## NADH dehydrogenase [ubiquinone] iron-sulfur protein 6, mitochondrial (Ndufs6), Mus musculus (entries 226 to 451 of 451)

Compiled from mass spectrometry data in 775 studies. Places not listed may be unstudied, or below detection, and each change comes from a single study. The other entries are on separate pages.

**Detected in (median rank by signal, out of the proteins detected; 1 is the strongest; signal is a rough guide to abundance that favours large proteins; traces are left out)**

- 3T3-L1 adipocytes; no. 1600 of 3000 (1 study)
- bone marrow-derived macrophages; no. 2200 of 5600 (10 studies, middle half 1900 to 3400)
- natural killer cells; no. 2000 of 4600 (2 studies, 1200 to 2800)
- mast cells; no. 2400 of 6600 (1 study)
- activated splenocytes; no. 2100 of 5000 (1 study)
- proximal colon; no. 2300 of 5900 (1 study)
- anterior presomitic mesoderm; no. 2600 of 7500 (1 study)
- pericytes; no. 2200 of 5000 (1 study)
- Th2 cells; no. 2600 of 7200 (2 studies, 2500 to 2700)
- embryo; no. 2300 of 5400 (2 studies, 2200 to 2300)
- mammary xenograft tumor (Homo sapiens with Mus musculus); no. 2800 of 8100 (1 study)
- cultured microglia; no. 2600 of 7000 (1 study)
- posterior presomitic mesoderm; no. 2700 of 7400 (1 study)
- lung tumor; no. 2200 of 5000 (2 studies, 2100 to 2400)
- medial prefrontal cortex; no. 1600 of 2400 (1 study)
- spinal cord stem cell cultures; no. 2300 of 4900 (1 study)
- muscle satellite cells; no. 1700 of 2700 (1 study)
- cortical astrocytes; no. 2700 of 6500 (1 study)
- alveolar macrophages; no. 2100 of 4000 (1 study)
- lymph node T cells; no. 2800 of 7000 (1 study)
- alveolar type 2 cells; no. 2100 of 3700 (1 study)
- lung fibroblasts; no. 2800 of 7100 (1 study)
- C2C12 cells; no. 2600 of 6100 (2 studies, 2300 to 3000)
- lung neutrophils; no. 2100 of 3800 (1 study)
- MPC3 cells; no. 1700 of 2500 (1 study)
- glomeruli; no. 3400 of 9700 (1 study)
- brainstem; no. 2000 of 3300 (1 study)
- thoracic aorta; no. 2300 of 4400 (2 studies, 540 to 4100)
- lung adenocarcinoma cells; no. 2600 of 5500 (1 study)
- synovial fluid cells; no. 2000 of 3100 (1 study)
- spleen B cells; no. 2700 of 5900 (2 studies, 1700 to 3700)
- distal colon; no. 2700 of 6000 (1 study)
- N9 microglia; no. 2800 of 6300 (1 study)
- B16-F10 cells; no. 3100 of 7400 (1 study)
- bone marrow monocytes; no. 2300 of 4100 (1 study)
- retinal progenitor cells; no. 2500 of 4700 (1 study)
- bEnd.3 cells; no. 2700 of 5300 (2 studies, 2100 to 3200)
- LM3 cells; no. 2800 of 5800 (1 study)
- ML-1 cells; no. 3100 of 7000 (1 study)
- 4-cell embryo; no. 2300 of 3600 (2 studies, 1200 to 3400)
- activated B cells; no. 3400 of 7800 (2 studies, 3000 to 3800)
- LLC cells; no. 2900 of 5500 (1 study)
- bone marrow neutrophils; no. 2400 of 3700 (2 studies, 2100 to 2700)
- Hepa 1-6 cells; no. 3500 of 7800 (1 study)
- ileum; no. 3100 of 6100 (1 study)
- gastruloids; no. 3000 of 5500 (1 study)
- NSC-34 cells; no. 3200 of 6300 (1 study)
- podocytes; no. 3000 of 5500 (2 studies, 1600 to 4300)
- cytotoxic T cells; no. 3300 of 6600 (5 studies, 1700 to 4300)
- spinal cord macrophages; no. 3800 of 8400 (1 study)
- Th17 cells; no. 3200 of 6000 (1 study)
- naive CD8+ T cells; no. 2900 of 4700 (2 studies, 2700 to 3100)
- morula; no. 2800 of 4300 (2 studies, 2100 to 3500)
- B16 cells; no. 3200 of 5600 (1 study)
- NIH-3T3 cells; no. 3600 of 6200 (4 studies, 2700 to 3800)
- peritoneal mast cells; no. 3100 of 4700 (1 study)
- head; no. 3500 of 5800 (1 study)
- J774A.1 cells; no. 3700 of 5900 (1 study)
- BMA3.1A7 cells; no. 3800 of 5500 (1 study)
- paw skin; no. 4300 of 6900 (2 studies, 4100 to 4500)
- embryo head; no. 4900 of 7400 (1 study)

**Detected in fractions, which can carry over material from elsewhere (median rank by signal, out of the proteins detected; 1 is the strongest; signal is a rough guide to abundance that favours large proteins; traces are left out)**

- brain, mitochondrial-derived vesicles; no. 18 of 330 (1 study)
- striatum, synaptic membranes; no. 99 of 2400 (1 study)
- skeletal muscle, mitochondria; no. 58 of 680 (2 studies, 31 to 86)
- heart, membranes; no. 170 of 3800 (2 studies, 58 to 280)
- cortical neuron soma, soma; no. 210 of 5800 (1 study)
- kidney, nuclear extract; no. 270 of 7200 (1 study)
- brown adipose tissue, mitochondria; no. 110 of 1100 (6 studies, 98 to 210)
- heart, mitochondria; no. 100 of 890 (15 studies, middle half 78 to 120)
- kidney, mitochondria; no. 140 of 1100 (2 studies, 140 to 150)
- neocortex, polysomes; no. 190 of 2000 (1 study)
- brain microvessels, microvascular fragments; no. 400 of 9100 (1 study)
- brain, mitochondria; no. 210 of 2400 (3 studies, 150 to 280)
- striatum, synaptic mitochondria; no. 170 of 1000 (1 study)
- prostate dorsolateral lobe, extracellular matrix; no. 200 of 1200 (1 study)
- cortical neuron neurites, neurites; no. 400 of 4500 (1 study)
- kidney tubular epithelial cells, mitochondria; no. 220 of 1400 (1 study)
- liver, nuclear extract; no. 510 of 6500 (1 study)
- synaptosomes; no. 350 of 3000 (1 study)
- liver, mitochondria; no. 280 of 1800 (6 studies, 51 to 380)
- inferior colliculus, synaptosome-enriched P2 fraction; no. 470 of 4700 (1 study)
- brain, membranes; no. 330 of 2300 (2 studies, 170 to 490)
- heart, integral membranes; no. 230 of 1100 (1 study)
- skeletal muscle, myofibrillar fraction; no. 240 of 1100 (1 study)
- GT1-7 cells, mitochondria; no. 440 of 3400 (1 study)
- brain, peptide fraction (molecular weight cut-off filtrate); no. 190 of 630 (1 study)
- skeletal muscle, soluble fraction; no. 420 of 3100 (1 study)
- RAW264.7 cells, extracellular vesicles; no. 230 of 930 (1 study)
- sciatic nerve, myelin; no. 250 of 1000 (1 study)
- primary hepatocytes, culture medium; no. 420 of 2900 (1 study)
- mesothelial cells, membranes; no. 620 of 6000 (1 study)
- prefrontal cortex, synaptic membranes; no. 440 of 3100 (1 study)
- skeletal muscle, integral membranes; no. 270 of 1100 (1 study)
- GT1-7 cells, light organelle pellet; no. 490 of 3500 (1 study)
- hippocampus, synaptosomes; no. 530 of 4000 (4 studies, 200 to 1200)
- cerebellar neurons, axons; no. 310 of 1100 (1 study)
- striatum, synaptosomes; no. 850 of 7800 (1 study)
- hippocampus, synaptic membranes; no. 520 of 2900 (1 study)
- adipocytes, extracellular vesicles; no. 430 of 1800 (1 study)
- cerebellum, synaptic membranes; no. 570 of 3000 (1 study)
- retina photoreceptor segments, photoreceptor segments; no. 580 of 3000 (1 study)
- neocortex, 80S ribosomes; no. 520 of 2200 (1 study)
- brain, synaptoneurosomes; no. 740 of 4300 (1 study)
- lung, nuclear extract; no. 1000 of 7400 (1 study)
- kidney, integral membranes; no. 510 of 1700 (1 study)
- liver, membranes; no. 770 of 3500 (1 study)
- forebrain, integral membranes; no. 580 of 1900 (1 study)
- spleen, integral membranes; no. 630 of 2200 (1 study)
- bone marrow, membranes; no. 1300 of 8500 (1 study)
- spinal cord, insoluble fraction; no. 840 of 3800 (1 study)
- brown adipocytes, mitochondria; no. 850 of 3200 (1 study)
- liver, cytoplasm; no. 1300 of 6600 (1 study)
- frontal cortex, synaptosomes; no. 860 of 3000 (1 study)
- brain, synaptic vesicles; no. 880 of 3100 (1 study)
- brain and spinal cord, myelin; no. 1100 of 4400 (1 study)
- cerebral cortex, synaptoneurosomes; no. 1200 of 5500 (2 studies, 260 to 2100)
- cerebral cortex, synaptosomes; no. 1500 of 8100 (1 study)
- small intestinal epithelial cells, membranes; no. 1300 of 6400 (1 study)
- embryonic stem cells, nucleus; no. 1400 of 6700 (1 study)

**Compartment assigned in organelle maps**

- mitochondrion; cortical neurons, primary neurons, kidney, liver, tibialis anterior muscle, E14TG2a cells

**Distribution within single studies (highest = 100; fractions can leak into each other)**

- heart mitochondria 100, brown adipose tissue mitochondria 40, kidney mitochondria 38, liver mitochondria 31
- right ventricle 100, left ventricle 58, right atrium 45, left atrium 41
- skeletal muscle 100, heart 94, kidney 58, lung 56, down to spleen 33
- kidney 100, lung 37, spleen 3, thymus 2
- BV-2 cells 100, microglia 87, cultured microglia 13
- kidney 100, brain 73, liver 56
- heart 100, skeletal muscle 31, kidney 25, liver 17, down to lung 2
- dorsal spinal cord 100, dorsal root ganglion 28, sciatic nerve 24, paw skin 7
- fractions of 4T1 cells: motile vesicles 100, blebbisomes 46, 2800 g pellet 28, large extracellular vesicles 5

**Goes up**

- anti-IgM + IL-4 (40 h) vs naive — B cells purified from lymph nodes of adult C57BL/6 mice — 1.5-fold (n=3)
- voluntary wheel running vs sedentary, male mice at ZT4 — biceps femoris muscle of young mice — 1.5-fold (n=3)
- 4 weeks vs 1 week of age — brain of C57BL/6J mice — 2.4-fold (n=9)
- 12 weeks high-fat diet vs chow diet, in wild type — brown adipose tissue of mice — 1.6-fold (n=4)
- Zbed6 knockout vs wild type — C2C12 mouse myoblast cells — 2-fold
- CYLD-deficient vs wild-type, day 3 of reprogramming — mouse embryonic fibroblasts and early iPSC colonies during reprogramming with Yamanaka factors — 1.8-fold (n=3)
- CYLD-deficient vs wild-type, day 4 of reprogramming — mouse embryonic fibroblasts and early iPSC colonies during reprogramming with Yamanaka factors — 1.7-fold (n=3)
- LPS (6 h) vs untreated, in MARCKS knockout cells — immortalized mouse macrophages with CRISPR MARCKS knockout — 2.2-fold (n=3)
- high-fat diet-induced obesity vs chow-fed control — inguinal white adipose tissue of adult male C57BL/6J mice — 1.8-fold (n=5)
- 4 weeks vs 1 week of age — kidney of C57BL/6J mice — 3-fold (n=10)
- AML1-ETO-driven vs MLL-AF9-driven leukemia — leukemia stem cell-enriched GFP+Kit+ bone marrow cells from mice transplanted with LSK cells transduced with an oncogene — 1.9-fold (n=4)
- cold (5 °C) vs thermoneutral (30 °C), 3 weeks — liver of male C57BL/6J mice — 1.5-fold (n=8)
- IgE and IL-33 vs untreated — cultured primary mouse mast cells — 1.8-fold (n=4)
- osmotic stress (sucrose 450 mosm/L, 24 h) vs control medium, both Bpgm knockdown — mouse embryonic fibroblast (MEF) cells — 2.4-fold (n=5)
- 4F mini-oocytes (day 21) vs in vivo fully grown oocytes — oocyte-like cells (mini-oocytes) induced in culture from mouse embryonic stem cells vs fully grown oocytes collected from ovaries of mice — 1.6-fold (n=3)
- 8F mini-oocytes (day 21) vs in vivo fully grown oocytes — oocyte-like cells (mini-oocytes) induced in culture from mouse embryonic stem cells vs fully grown oocytes collected from ovaries of mice — 2-fold (n=3)
- zygotene vs leptotene spermatocytes — sorted male germ cells from mouse testis — 2.5-fold (n=3)
- cold (5 °C) vs thermoneutral (30 °C), 3 weeks — subcutaneous white adipose tissue of male C57BL/6J mice — 5.1-fold (n=5)
- smooth muscle-specific LRP1 knockout vs wild type — superior mesenteric artery of 14-week-old mice — quantified only in LRP1 knockout (n=4)

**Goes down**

- LPS + IL-4 stimulation vs naive — primary B cells from mouse lymph nodes, activated in culture — 1.5-fold (n=3)
- LPS and IL-4 (24 h) vs naive — CD19+ B cells sorted from lymph nodes of adult C57BL/6 mice — 1.6-fold (n=3)
- germline Ucp1 knockout vs wild type — brown adipose tissue of adult mice — 2.1-fold (n=8)
- Acly shRNA knockdown vs control — mouse C3H10T1/2 cells — 1.8-fold (n=3)
- CD3/CD28 stimulation for 48 h vs not stimulated, Foxk1 knockout — CD8+ T cells from wild-type mice — 1.5-fold (n=4)
- wild-type C. rodentium-attached cells (6 dpi) vs uninfected — EpCAM+ colonic epithelial cells sorted from distal colon of C57BL/6 mice — 1.5-fold (n=3)
- CRM12 C. rodentium-attached cells (6 dpi) vs uninfected — EpCAM+ colonic epithelial cells sorted from distal colon of C57BL/6 mice — 1.4-fold (n=3)
- Usp30 knockout vs wild type, IL-2 maintained — in vitro activated cytotoxic T lymphocytes from mouse, maintained in IL-2 — 3.3-fold (n=4)
- Usp30 knockout vs wild type, both restimulated with anti-CD3 for 4.5 h — in vitro activated cytotoxic T lymphocytes from mouse, maintained in IL-2 — 4.6-fold (n=4)
- Usp30 knockout vs wild type, both restimulated with anti-CD3 for 4.5 h plus cycloheximide — in vitro activated cytotoxic T lymphocytes from mouse, maintained in IL-2 — 11-fold (n=4)
- 1.5 mM IMT (48 h) vs untreated control — mouse embryonic fibroblasts — 2.1-fold (n=4)
- serum/LIF steady state vs 2iL ground state — mouse E14Tg2a embryonic stem cells — 4.5-fold (n=3)
- 2iL to serum/LIF for 1 day vs 2iL — mouse E14Tg2a embryonic stem cells — 1.8-fold (n=3)
- 2iL to serum/LIF for 3 days vs 2iL — mouse E14Tg2a embryonic stem cells — 3.7-fold (n=3)
- 2iL to serum/LIF for 7 days vs 2iL — mouse E14Tg2a embryonic stem cells — 2.2-fold (n=3)
- Ssbp1 knockout vs control — ultrapure mitochondria isolated from hearts of 11-week-old mice — 5.2-fold (n=5)
- Ssbp1 knockout vs control — ultrapure mitochondria isolated from hearts of 17-week-old mice — 9.4-fold (n=5)
- heterozygous Chchd10 mutant knock-in vs wild type — heart tissue of mice — 2-fold (n=4)
- cardiac-specific Cox10 knockout vs wild type — heart of young mice — 1.5-fold (n=5)
- Oma1 knockout vs wild-type Oma1, both with cardiac Cox10 knockout — heart of young mice — 1.7-fold (n=5)
- Polrmt knockout vs control — Percoll-purified mitochondria from hearts of mice — 3.8-fold (n=9)
- Tfam knockout vs control — Percoll-purified mitochondria from hearts of mice — 8-fold (n=2)
- Mterf4 knockout vs control — Percoll-purified mitochondria from hearts of mice — 15-fold (n=4)
- Lrpprc knockout vs control — Percoll-purified mitochondria from hearts of mice — 1.6-fold (n=3); this study has 2 more such comparisons
- Slirp knockout vs wild type — Percoll-purified heart mitochondria of 12-week-old C57BL/6N mice — 1.6-fold (n=5)
- Barth syndrome model vs wild type, both given solvent — heart tissue of mice — 2.1-fold (n=3)
- cardiomyocyte Rhot1/2 knockout vs control, at 4 weeks of age — left ventricular heart tissue of mice with cardiomyocyte-selective Rhot1/2 deletion or controls — 1.5-fold (n=6)
- day 4 neutrophils vs day 0 progenitors, control cells — neutrophils differentiated from mouse Hoxb8 cells for 4 days vs mouse Hoxb8 cell-derived progenitors, before differentiation — 3.3-fold (n=3)
- LPS (24 h) vs untreated, in wild type cells — immortalized adult-derived mouse microglial (IMG) cells — 1.6-fold (n=3)
- LPS (24 h) vs untreated, in Kdm5b knockout cells — immortalized adult-derived mouse microglial (IMG) cells — 1.7-fold (n=3)
- Pam3CSK4 (100 ng/mL, 6 h) vs untreated — immortalized bone-marrow-derived macrophages from mice — 2.6-fold (n=3)
- extracellular Kdo2-lipid A (1 ng/mL, 24 h) vs untreated — immortalized bone-marrow-derived macrophages from mice — 2.1-fold (n=3)
- Pam3CSK4 priming then transfected Kdo2-lipid A vs untreated — immortalized bone-marrow-derived macrophages from mice — 2.1-fold (n=3)
- Pam3CSK4 priming then transfected lipid IVa vs untreated — immortalized bone-marrow-derived macrophages from mice — 3.2-fold (n=3)
- Foxn1 overexpression vs GFP control, both in normoxia — cultured mouse keratinocytes co-cultured with dermal fibroblasts — 5.6-fold
- unilateral ureteral obstruction vs sham operation — kidney of adult mice — 7.1-fold (n=5)
- DEN-induced tumor vs saline-treated liver — mitochondria isolated from liver of adult C3H/HeJ mice — 1.5-fold (n=8)
- DEN-induced tumor vs nontumor tissue of DEN-treated mice — mitochondria isolated from liver of adult C3H/HeJ mice — 2.1-fold (n=9)
- Fbxl4 knockout vs wild type — liver of 1-year-old mice — 1.5-fold (n=3)
- IMT vs vehicle, both on a chow diet — liver tissue of adult male C57BL/6N mice on a chow diet — 2.4-fold (n=3)
- IMT vs vehicle, both on a high-fat diet — liver tissue of adult male C57BL/6N mice on a high-fat diet — 2.5-fold (n=3)
- IMT vs vehicle, both on a chow diet — ultrapure mitochondria isolated from liver of adult male C57BL/6N mice on a chow diet — 2.6-fold (n=3)
- IMT vs vehicle, both on a high-fat diet — ultrapure mitochondria isolated from liver of adult male C57BL/6N mice on a high-fat diet — 2.8-fold (n=3)
- Western diet with sugar water vs low-fat control diet — liver of adult male B6129SF1/J mice — 6.7-fold (n=10)
- liver-specific Lonp1 knockout vs wild type — liver of mice — 2.6-fold (n=3)
- Neisseria OMVs (50 µg/mL, 24 h) vs PBS — mouse macrophages in culture — 2.7-fold (n=3)
- Ndufs4 knockout vs non-targeting control — allograft tumors of mouse melanoma cells grown in C57BL/6 mice — 1.6-fold (n=4)
- tirapazamine-resistant subline (kept in 5 µM tirapazamine) vs parental line — mouse MH22a hepatoma cells — 1.4-fold (n=3)
- Mfn2 knockout vs control, at 8 weeks — YFP-high sorted Purkinje neurons of mice — 1.8-fold (n=3)
- IFN-γ and LPS (24 h) vs untreated — mouse RAW264.7 macrophage cell line — 3.3-fold (n=3, technical repeats)
- IFN-γ activation vs resting — phagosomes isolated from RAW264.7 mouse macrophages — 3-fold (n=3)
- Pkp2 conditional knockout vs control — right ventricle of mice — 1.8-fold (n=5)
- homozygous R349P desmin knock-in vs wild type, type I fibers — laser-microdissected type I fibers of soleus and tibialis anterior muscle from mice — 2.7-fold (n=3)
- PolgA mtDNA mutator vs wild type, both sedentary — striatum of 30-week-old male mice — 1.3-fold (n=4)
- high-fat diet vs control diet — visceral white adipose tissue of adult male C57BL/6 mice — 1.6-fold (n=6)

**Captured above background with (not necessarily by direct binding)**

- Twinkle-K320E-APEX2 vs empty vector — APEX2 proximity-labelling streptavidin pull-downs from mouse C2C12 myoblasts — quantified only in K320E-APEX2 (n=3)
- FLAG-MTFP1 pull-down vs wild type control pull-down — anti-FLAG pull-downs from hearts of adult mice — quantified only in FLAG-MTFP1 (n=4)
- PROX1 pull-down vs IgG control, with benzonase — benzonase-treated chromatin immunoprecipitates from formaldehyde-crosslinked liver of C57BL/6N mice — 4.8-fold (n=4)

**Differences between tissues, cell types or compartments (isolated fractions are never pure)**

- MoVes vs large EVs — extracellular vesicles from mouse 4T1 breast cancer cells — 19-fold higher (n=3)
- MDVs vs parental mitochondria, PINK1 wild-type — Mus musculus brain — 10-fold higher (n=3)
- MDVs vs parental mitochondria, PINK1 knockout — Mus musculus brain — 9.1-fold higher (n=3)
- dorsal spinal cord vs dorsal root ganglia — Mus musculus — 3.6-fold higher (n=6)
- heart vs brown adipose tissue — Mus musculus mitochondria — 2.7-fold higher (n=5)
- kidney vs brain — Mus musculus — 1.5-fold higher (n=2)
- kidney vs brain — Mus musculus — 1.3-fold higher (n=2)
- kidney vs liver, ZT4 — Mus musculus nuclear extract — 1.5-fold higher (n=3)
- kidney vs liver, ZT7 — Mus musculus nuclear extract — 4.9-fold higher (n=3)
- abscess vs cortex, 4 days post infection — Mus musculus — 3.5-fold lower (n=3)
- Lgr5-high cells vs Lgr5-low cells — Mus musculus — 1.7-fold higher (n=12)
- liver vs heart — Mus musculus mitochondria — 3.2-fold lower (n=5)
- liver vs brain — Mus musculus — 1.3-fold lower (n=2)
- lung vs kidney — Mus musculus — 2.9-fold lower (n=3)
- lung vs liver, ZT7 — Mus musculus nuclear extract — 2-fold higher (n=3)
- sorted mast cells vs total peritoneal exudate cells — Mus musculus — 4.6-fold lower (n=6)
- pDC vs cDC2 — Mus musculus — 4.2-fold higher (n=4)
- outer nuclear layer vs photoreceptor segments, in control mice — Mus musculus — 8.9-fold lower (n=6)
- right atrium vs right ventricle — heart tissue of mice — 2.1-fold lower (n=3)

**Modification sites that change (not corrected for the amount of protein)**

- Y43 phosphotyrosine (P52503): Fgfr2 lacking exon 18 vs full-length Fgfr2 — mouse NMuMG mammary epithelial cells stably expressing the indicated construct — 1.8-fold higher (n=3)